Title: Vitis vinifera VIT_01s0127g00440 – ADP-ribosylation factor

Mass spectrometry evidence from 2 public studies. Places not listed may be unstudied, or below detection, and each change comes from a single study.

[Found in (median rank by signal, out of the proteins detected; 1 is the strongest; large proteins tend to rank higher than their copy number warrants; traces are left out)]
- leaf petiole (Vitis vinifera with Grapevine red blotch virus); rank 840 of 4000 (1 study)
- leaf petiole; rank 940 of 3900 (1 study)
- berry mesocarp; rank 570 of 1400 (1 study)
- young leaf (Vitis vinifera with Grapevine red blotch virus); rank 1300 of 2400 (1 study)
- young leaf; rank 1500 of 2400 (1 study)
- leaf (Vitis vinifera with Grapevine red blotch virus); rank 2000 of 3000 (1 study)

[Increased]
- berry mesocarp of Niagara Rosada grapevine | post-veraison vs pre-veraison | 1.6× (n=3)
- berry mesocarp of Niagara Rosada grapevine | post-veraison vs veraison | 3.1× (n=3)

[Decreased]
- berry mesocarp of Niagara Rosada grapevine | veraison vs pre-veraison | 1.8× (n=3)